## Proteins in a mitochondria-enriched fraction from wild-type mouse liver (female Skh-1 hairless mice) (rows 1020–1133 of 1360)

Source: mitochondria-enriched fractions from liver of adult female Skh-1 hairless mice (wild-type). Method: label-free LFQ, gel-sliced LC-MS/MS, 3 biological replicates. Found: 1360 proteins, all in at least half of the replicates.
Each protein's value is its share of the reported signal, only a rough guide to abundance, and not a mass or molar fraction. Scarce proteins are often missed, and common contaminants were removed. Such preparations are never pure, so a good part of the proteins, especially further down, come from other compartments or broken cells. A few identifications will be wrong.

1020. Mydgf  20 ppm
1021. Mrpl47  20 ppm
1022. Slc16a1  20 ppm
1023. Micos10  20 ppm, found in 2 of 3
1024. Lrpap1  20 ppm
1025. Mrps23  20 ppm
1026. Mcee  20 ppm
1027. Hist1h2bp/H2bc3/H2bc7/…  20 ppm
1028. Pla2g12b  20 ppm
1029. Timm9  20 ppm
1030. Mrpl11  20 ppm
1031. Acsl4  20 ppm
1032. Spg7  20 ppm
1033. Tm9sf1  19 ppm
1034. Rdh16  19 ppm
1035. Sars2  19 ppm
1036. Fdft1  19 ppm
1037. Egfr  19 ppm
1038. Cox20  19 ppm
1039. Manba  19 ppm
1040. Fkbp11  19 ppm
1041. Clptm1  19 ppm
1042. Slc25a42  19 ppm, found in 2 of 3
1043. Vcl  19 ppm
1044. Tmem11  19 ppm, found in 2 of 3
1045. Slc39a7  19 ppm
1046. Opa3  19 ppm
1047. St6gal1  19 ppm
1048. Mrpl38  19 ppm
1049. Abhd16a  19 ppm
1050. Mrps2  19 ppm
1051. Aga  19 ppm
1052. Lmf2  18 ppm
1053. Capza2  18 ppm
1054. Abcc3  18 ppm
1055. Mipep  18 ppm
1056. Got1  18 ppm, found in 2 of 3
1057. Ndufaf1  18 ppm
1058. Ide  18 ppm
1059. Glrx5  18 ppm
1060. Nudt8  18 ppm
1061. Acaca  18 ppm
1062. Pam16  18 ppm
1063. Spcs3  18 ppm
1064. mt-Nd2  18 ppm
1065. Aspdh  18 ppm, found in 2 of 3
1066. Sel1l  18 ppm
1067. Tars2  18 ppm
1068. Ywhag  17 ppm
1069. Ufc1  17 ppm
1070. Cbs  17 ppm, found in 2 of 3
1071. Pcbp1  17 ppm
1072. Gfm2  17 ppm
1073. Pgk1  17 ppm
1074. Tspo  17 ppm
1075. Dhrs7  17 ppm, found in 2 of 3
1076. Mtch1  17 ppm
1077. Armc1  17 ppm
1078. Sdr39u1  17 ppm
1079. Pex26  17 ppm
1080. Abcd1  17 ppm
1081. Tmem30a  17 ppm
1082. Fasn  16 ppm
1083. Agps  16 ppm
1084. Nceh1  16 ppm
1085. Dhodh  16 ppm
1086. Sec62  16 ppm
1087. Vps35  16 ppm
1088. Ccdc51  16 ppm, found in 2 of 3
1089. Sntb1  16 ppm, found in 2 of 3
1090. Ncstn  16 ppm
1091. Atp6v1b2  16 ppm
1092. Prcp  16 ppm
1093. Hgd  16 ppm, found in 2 of 3
1094. Mrps7  16 ppm
1095. Maip1  16 ppm
1096. Inhca  15 ppm
1097. Tm9sf2  15 ppm
1098. Stom  15 ppm
1099. Pcbd2  15 ppm
1100. Cisd2  15 ppm
1101. Fam210b  15 ppm
1102. Cth  15 ppm, found in 2 of 3
1103. Mrpl9  15 ppm
1104. Ptcd3  15 ppm
1105. Rps5  15 ppm
1106. Azgp1  15 ppm, found in 2 of 3
1107. Lias  15 ppm
1108. Mpv17  14 ppm
1109. Ap1b1  14 ppm
1110. Mrpl46  14 ppm
1111. Aars2  14 ppm
1112. Gpld1  14 ppm, found in 2 of 3
1113. Mrpl2  14 ppm
1114. Sord  14 ppm
1115. Flna  14 ppm
1116. Golga2  14 ppm
1117. Mrpl40  14 ppm
1118. Itih4  14 ppm
1119. Mtnd1  14 ppm
1120. Ces1b  14 ppm, found in 2 of 3
1121. Hax1  14 ppm
1122. Abcb10  13 ppm, found in 2 of 3
1123. Tha1  13 ppm
1124. Gba1  13 ppm
1125. Isoc1  13 ppm
1126. Mesd  13 ppm
1127. Ambp  13 ppm
1128. Lclat1  13 ppm, found in 2 of 3
1129. Fetub  13 ppm
1130. Fndc3a  13 ppm
1131. Capzb  13 ppm
1132. Cnp  13 ppm
1133. Ddb1  13 ppm, found in 2 of 3